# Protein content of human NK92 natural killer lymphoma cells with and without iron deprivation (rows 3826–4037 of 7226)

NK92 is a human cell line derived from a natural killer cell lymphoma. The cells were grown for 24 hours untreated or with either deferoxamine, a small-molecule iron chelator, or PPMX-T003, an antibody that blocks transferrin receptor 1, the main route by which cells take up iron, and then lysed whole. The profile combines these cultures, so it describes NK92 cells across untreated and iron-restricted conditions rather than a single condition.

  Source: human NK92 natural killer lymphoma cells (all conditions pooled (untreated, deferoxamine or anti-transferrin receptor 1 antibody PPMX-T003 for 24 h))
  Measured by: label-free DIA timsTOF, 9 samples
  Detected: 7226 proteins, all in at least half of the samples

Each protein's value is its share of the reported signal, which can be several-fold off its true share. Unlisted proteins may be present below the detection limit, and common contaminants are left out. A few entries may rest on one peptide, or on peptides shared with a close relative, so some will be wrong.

3826. PTRHD1 (Putative peptidyl-tRNA hydrolase PTRHD1) — 35 ppm
3827. TMTC3 (Protein O-mannosyl-transferase TMTC3) — 35 ppm
3828. PCYOX1L (Prenylcysteine oxidase 1-like) — 35 ppm
3829. SELENOS (Selenoprotein S) — 35 ppm
3830. PDCD2 (Programmed cell death protein 2) — 35 ppm
3831. GPATCH4 (G patch domain-containing protein 4) — 35 ppm
3832. CDIPT (CDP-diacylglycerol--inositol 3-phosphatidyltransferase) — 35 ppm
3833. LIN9 (Protein lin-9 homolog) — 35 ppm
3834. NEU3 (Sialidase-3) — 35 ppm
3835. DPP9 (Dipeptidyl peptidase 9) — 35 ppm
3836. CCNL2 (Cyclin-L2) — 35 ppm
3837. ACOT8 (Acyl-coenzyme A thioesterase 8) — 35 ppm
3838. ZBTB41 (Zinc finger and BTB domain containing 41) — 35 ppm, seen in 8 of 9
3839. JUND (Transcription factor JunD) — 35 ppm
3840. SNAPIN (SNARE-associated protein Snapin) — 35 ppm
3841. ELP3 (Elongator complex protein 3) — 35 ppm
3842. ATP6V0C (V-type proton ATPase proteolipid subunit) — 35 ppm, seen in 8 of 9
3843. B4DUT2 (Protein KRI1 homolog) — 35 ppm
3844. ISCU (Iron-sulfur cluster assembly enzyme ISCU) — 35 ppm
3845. CLCN3 (H(+)/Cl(-) exchange transporter 3) — 35 ppm
3846. NCOA6 (Nuclear receptor coactivator 6) — 35 ppm
3847. FLNB (Filamin-B) — 35 ppm
3848. PSMG4 (Proteasome assembly chaperone 4) — 35 ppm
3849. ODR4 (Protein odr-4 homolog) — 35 ppm
3850. ATG4A (Cysteine protease ATG4A) — 35 ppm
3851. ZNF217 (Zinc finger protein 217) — 35 ppm
3852. TRADD (Tumor necrosis factor receptor type 1-associated DEATH domain protein) — 35 ppm
3853. ATG9A (Autophagy-related protein 9A) — 35 ppm
3854. ITPRIP (Inositol 1,4,5-trisphosphate receptor-interacting protein) — 35 ppm
3855. BAHD1 (Bromo adjacent homology domain-containing 1 protein) — 35 ppm
3856. HEXA (Beta-hexosaminidase subunit alpha) — 35 ppm
3857. E9PCH4 (Rap guanine nucleotide exchange factor 6) — 35 ppm
3858. HAUS8 (HAUS augmin-like complex subunit 8) — 35 ppm
3859. NFXL1 (NF-X1-type zinc finger protein NFXL1) — 35 ppm
3860. STK3 (Serine/threonine-protein kinase 3) — 35 ppm
3861. REXO2 (Oligoribonuclease, mitochondrial) — 35 ppm
3862. ELL (RNA polymerase II elongation factor ELL) — 35 ppm
3863. TDRKH (Tudor and KH domain-containing protein) — 35 ppm
3864. RHEB (GTP-binding protein Rheb) — 35 ppm
3865. GGNBP2 (Gametogenetin-binding protein 2) — 35 ppm
3866. RSBN1 (Lysine-specific demethylase 9) — 35 ppm
3867. CHAF1A (Chromatin assembly factor 1 subunit A) — 35 ppm
3868. Pe7Fe14 (PJA2/FER fusion protein) — 35 ppm
3869. ITM2B (Integral membrane protein 2B) — 35 ppm
3870. CASP3 (Caspase-3) — 35 ppm
3871. SFMBT2 (Scm-like with four MBT domains protein 2) — 35 ppm
3872. ACOX1 (Peroxisomal acyl-coenzyme A oxidase 1) — 35 ppm
3873. TRIM24 (Transcription intermediary factor 1-alpha) — 34 ppm
3874. AKAP17A (A-kinase anchor protein 17A) — 34 ppm
3875. MYO1D (Unconventional myosin-Id) — 34 ppm
3876. STIM2 (Stromal interaction molecule 2) — 34 ppm
3877. SLAMF7 (SLAM family member 7) — 34 ppm
3878. PRKCI (Protein kinase C iota type) — 34 ppm
3879. MARCHF6 (E3 ubiquitin-protein ligase MARCHF6) — 34 ppm
3880. EIF1AD (Probable RNA-binding protein EIF1AD) — 34 ppm
3881. ELF1 (ETS-related transcription factor Elf-1) — 34 ppm
3882. SIRT3 (NAD-dependent protein deacetylase sirtuin-3, mitochondrial) — 34 ppm
3883. HEL-S-95n (Sorbitol dehydrogenase) — 34 ppm
3884. SYK (Tyrosine-protein kinase SYK) — 34 ppm
3885. DCUN1D5 (DCN1-like protein 5) — 34 ppm
3886. B4DEZ1 (Exocyst complex component) — 34 ppm
3887. GTSE1 (G2 and S phase-expressed protein 1) — 34 ppm
3888. ABRAXAS2 (BRISC complex subunit Abraxas 2) — 34 ppm
3889. UNK (RING finger protein unkempt homolog) — 34 ppm
3890. VPS26B (Vacuolar protein sorting-associated protein 26B) — 34 ppm
3891. HAX1 (HCLS1-associated protein X-1) — 34 ppm
3892. C5orf22 (UPF0489 protein C5orf22) — 34 ppm
3893. RBPJ (Recombining binding protein suppressor of hairless) — 34 ppm
3894. FASTKD5 (FAST kinase domain-containing protein 5, mitochondrial) — 34 ppm
3895. CDC45 (Cell division control protein 45 homolog) — 34 ppm
3896. RNF14 (E3 ubiquitin-protein ligase RNF14) — 34 ppm
3897. VPS35L (VPS35 endosomal protein-sorting factor-like) — 34 ppm
3898. SPIRE1 (Protein spire homolog 1) — 34 ppm
3899. ABCC5 (ATP-binding cassette sub-family C member 5) — 34 ppm
3900. KAT7 (histone acetyltransferase) — 34 ppm
3901. WDR47 (WD repeat-containing protein 47) — 34 ppm
3902. KRR1 (KRR1 small subunit processome component homolog) — 34 ppm
3903. ZZEF1 (Zinc finger ZZ-type and EF-hand domain-containing protein 1) — 34 ppm
3904. NHEJ1 (Non-homologous end-joining factor 1) — 34 ppm
3905. COMMD2 (COMM domain-containing protein 2) — 34 ppm
3906. APC (Adenomatous polyposis coli protein) — 34 ppm
3907. TRUB2 (Pseudouridylate synthase TRUB2, mitochondrial) — 34 ppm
3908. ITPR1 (Inositol 1,4,5-trisphosphate-gated calcium channel ITPR1) — 34 ppm
3909. SPAG5 (Sperm-associated antigen 5) — 34 ppm
3910. PYGO2 (Pygopus homolog 2) — 34 ppm
3911. UBE2Z (Ubiquitin-conjugating enzyme E2 Z) — 34 ppm
3912. PSMC3IP (Homologous-pairing protein 2 homolog) — 34 ppm
3913. ICOS (Inducible T-cell costimulator) — 34 ppm
3914. ARPC1A (Actin-related protein 2/3 complex subunit 1A) — 34 ppm
3915. MBD2 (Methyl-CpG-binding domain protein 2) — 34 ppm
3916. RBMX2 (RNA-binding motif protein, X-linked 2) — 34 ppm
3917. THADA (tRNA (32-2'-O)-methyltransferase regulator THADA) — 34 ppm
3918. METTL18 (Histidine protein methyltransferase 1 homolog) — 34 ppm
3919. PYCR3 (Pyrroline-5-carboxylate reductase 3) — 34 ppm
3920. TAB1 (TGF-beta-activated kinase 1 and MAP3K7-binding protein 1) — 34 ppm
3921. CASP7 (Caspase-7) — 34 ppm
3922. HLTF (Helicase-like transcription factor) — 34 ppm
3923. CENPB (Major centromere autoantigen B) — 34 ppm
3924. CD46 (Membrane cofactor protein) — 34 ppm
3925. TRAPPC9 (Trafficking protein particle complex subunit 9) — 34 ppm
3926. KIF18B (Kinesin-like protein KIF18B) — 34 ppm
3927. HIGD1A (HIG1 domain family member 1A, mitochondrial) — 34 ppm
3928. ABHD11 (sn-1-specific diacylglycerol lipase ABHD11) — 34 ppm
3929. CYB5R1 (NADH-cytochrome b5 reductase 1) — 34 ppm
3930. EMC4 (ER membrane protein complex subunit 4) — 34 ppm
3931. HELZ2 (3'-5' exoribonuclease HELZ2) — 34 ppm
3932. AMBRA1 (Activating molecule in BECN1-regulated autophagy protein 1) — 34 ppm
3933. ATPAF1 (ATP synthase mitochondrial F1 complex assembly factor 1) — 34 ppm
3934. KAT8 (Histone acetyltransferase KAT8) — 34 ppm
3935. TGFBRAP1 (Transforming growth factor-beta receptor-associated protein 1) — 33 ppm
3936. XPNPEP3 (Xaa-Pro aminopeptidase 3) — 33 ppm
3937. IFI30 (Gamma-interferon-inducible lysosomal thiol reductase) — 33 ppm
3938. SYTL2 (Synaptotagmin like 2) — 33 ppm
3939. HERPUD1 (Homocysteine-responsive endoplasmic reticulum-resident ubiquitin-like domain member 1 protein) — 33 ppm
3940. A8K6A2 (Histone-binding protein RBBP7) — 33 ppm, seen in 8 of 9
3941. TAF4 (Transcription initiation factor TFIID subunit 4) — 33 ppm
3942. UBE2D1 (Ubiquitin-conjugating enzyme E2 D1) — 33 ppm
3943. NR2C2AP (Nuclear receptor 2C2-associated protein) — 33 ppm
3944. WDCP (WD repeat and coiled-coil-containing protein) — 33 ppm
3945. RASA2 (Ras GTPase-activating protein 2) — 33 ppm
3946. PMM1 (Phosphomannomutase 1) — 33 ppm
3947. MLKL (Mixed lineage kinase domain-like protein) — 33 ppm
3948. MAD1L1 (Mitotic spindle assembly checkpoint protein MAD1) — 33 ppm
3949. CHMP7 (Charged multivesicular body protein 7) — 33 ppm
3950. MAD2L1 (Mitotic spindle assembly checkpoint protein MAD2A) — 33 ppm
3951. LTA (Lymphotoxin-alpha) — 33 ppm
3952. SH3GL1 (Endophilin-A2) — 33 ppm
3953. ACOT9 (Acyl-coenzyme A thioesterase 9, mitochondrial) — 33 ppm
3954. CORO1C (Coronin-1C) — 33 ppm
3955. PSME3IP1 (PSME3-interacting protein) — 33 ppm
3956. Q9UE89 (Beta-actin) — 33 ppm, seen in 8 of 9
3957. TSFM (Elongation factor Ts, mitochondrial) — 33 ppm
3958. HGS (Hepatocyte growth factor-regulated tyrosine kinase substrate) — 33 ppm
3959. SLC9A6 (Sodium/hydrogen exchanger 6) — 33 ppm
3960. ASCC1 (Activating signal cointegrator 1 complex subunit 1) — 33 ppm
3961. ASPSCR1 (Tether containing UBX domain for GLUT4) — 33 ppm
3962. TGFB1 (Transforming growth factor beta-1 proprotein) — 33 ppm
3963. STRIP1 (Striatin-interacting protein 1) — 33 ppm
3964. WNK1 (Serine/threonine-protein kinase WNK1) — 33 ppm
3965. DCAF15 (DDB1- and CUL4-associated factor 15) — 33 ppm
3966. GATB (Glutamyl-tRNA(Gln) amidotransferase subunit B, mitochondrial) — 33 ppm
3967. DKFZp686O12165 (Fibronectin) — 33 ppm
3968. ACTR5 (Actin-related protein 5) — 33 ppm
3969. RLIG1 (RNA ligase 1) — 33 ppm
3970. AMFR (E3 ubiquitin-protein ligase AMFR) — 33 ppm
3971. CHMP1A (Charged multivesicular body protein 1a) — 33 ppm
3972. IFIT5 (Interferon-induced protein with tetratricopeptide repeats 5) — 33 ppm
3973. FGD3 (FYVE, RhoGEF and PH domain-containing protein 3) — 33 ppm
3974. RER1 (Protein RER1) — 33 ppm
3975. SIRT5 (NAD-dependent protein deacylase sirtuin-5, mitochondrial) — 33 ppm
3976. APPL1 (DCC-interacting protein 13-alpha) — 33 ppm
3977. POT1 (Protection of telomeres protein 1) — 33 ppm
3978. BCKDHA (2-oxoisovalerate dehydrogenase subunit alpha, mitochondrial) — 33 ppm
3979. RAD54L2 (Helicase ARIP4) — 33 ppm
3980. NEDD9 (Enhancer of filamentation 1) — 33 ppm
3981. EFL1 (Elongation factor-like GTPase 1) — 33 ppm
3982. GID8 (Glucose-induced degradation protein 8 homolog) — 33 ppm
3983. MFSD6 (Major facilitator superfamily domain-containing protein 6) — 33 ppm
3984. Q14329 (Farnesyl pyrophosphate synthase) — 33 ppm
3985. INTS2 (Integrator complex subunit 2) — 33 ppm
3986. SRGN (Serglycin) — 33 ppm
3987. GMNN (Geminin) — 33 ppm
3988. BECN1 (Beclin-1) — 33 ppm
3989. ATG7 (Ubiquitin-like modifier-activating enzyme ATG7) — 33 ppm
3990. Q15693 (5C5) — 33 ppm, seen in 8 of 9
3991. Q53HD3 (Large ribosomal subunit protein eL20) — 33 ppm
3992. DMAP1 (DNA methyltransferase 1-associated protein 1) — 33 ppm
3993. CUX1 (Homeobox protein cut-like) — 33 ppm
3994. STAG1 (Cohesin subunit SA-1) — 33 ppm
3995. NIPSNAP1 (Protein NipSnap homolog 1) — 33 ppm
3996. MUT (Methylmalonyl-CoA mutase, mitochondrial) — 33 ppm
3997. HPS3 (BLOC-2 complex member HPS3) — 32 ppm
3998. TSR2 (Pre-rRNA-processing protein TSR2 homolog) — 32 ppm
3999. KNSTRN (Small kinetochore-associated protein) — 32 ppm
4000. HAVCR2 (Hepatitis A virus cellular receptor 2) — 32 ppm
4001. AUTS2 (Activator of transcription and developmental regulator AUTS2) — 32 ppm
4002. ATAD2 (ATPase family AAA domain-containing protein 2) — 32 ppm
4003. B2RXF3 (Peptidyl-prolyl cis-trans isomerase) — 32 ppm
4004. GPATCH8 (G patch domain-containing protein 8) — 32 ppm
4005. MRPL15 (Large ribosomal subunit protein uL15m) — 32 ppm
4006. GEMIN7 (Gem-associated protein 7) — 32 ppm
4007. WDR33 (pre-mRNA 3' end processing protein WDR33) — 32 ppm
4008. TFIP11 (Tuftelin-interacting protein 11) — 32 ppm
4009. NUMB (Protein numb homolog) — 32 ppm
4010. GLCCI1 (Glucocorticoid-induced transcript 1 protein) — 32 ppm
4011. LONP2 (Lon protease homolog 2, peroxisomal) — 32 ppm
4012. TRERF1 (Transcriptional-regulating factor 1) — 32 ppm
4013. CKS2 (Cyclin-dependent kinases regulatory subunit 2) — 32 ppm
4014. RELCH (RAB11 binding and LisH domain, coiled-coil and HEAT repeat containing) — 32 ppm
4015. CAPN7 (Calpain-7) — 32 ppm
4016. RIOX1 (Ribosomal oxygenase 1) — 32 ppm
4017. CENPM (Centromere protein M) — 32 ppm
4018. CRTC2 (CREB-regulated transcription coactivator 2) — 32 ppm
4019. TMEM245 (Transmembrane protein 245) — 32 ppm
4020. CTU1 (Cytoplasmic tRNA 2-thiolation protein 1) — 32 ppm
4021. POLR1D (DNA-directed RNA polymerases I and III subunit RPAC2) — 32 ppm
4022. GLT8D1 (Glycosyltransferase 8 domain-containing protein 1) — 32 ppm
4023. IKZF1 (DNA-binding protein Ikaros) — 32 ppm
4024. RRP15 (RRP15-like protein) — 32 ppm
4025. NBEAL2 (Neurobeachin-like protein 2) — 32 ppm
4026. PASK (PAS domain-containing serine/threonine-protein kinase) — 32 ppm
4027. MPV17L2 (Mpv17-like protein 2) — 32 ppm
4028. ACAP1 (Arf-GAP with coiled-coil, ANK repeat and PH domain-containing protein 1) — 32 ppm
4029. WEE1 (Wee1-like protein kinase) — 32 ppm
4030. RNF4 (E3 ubiquitin-protein ligase RNF4) — 32 ppm
4031. CCNL1 (Cyclin-L1) — 32 ppm
4032. TARS1 (Threonine--tRNA ligase 1, cytoplasmic) — 32 ppm
4033. CDC27 (Cell division cycle protein 27 homolog) — 32 ppm
4034. CCNT1 (Cyclin-T1) — 32 ppm
4035. WASHC2C (WASH complex subunit 2C) — 32 ppm
4036. AIFM2 (Ferroptosis suppressor protein 1) — 32 ppm
4037. TBCD (Tubulin-specific chaperone D) — 32 ppm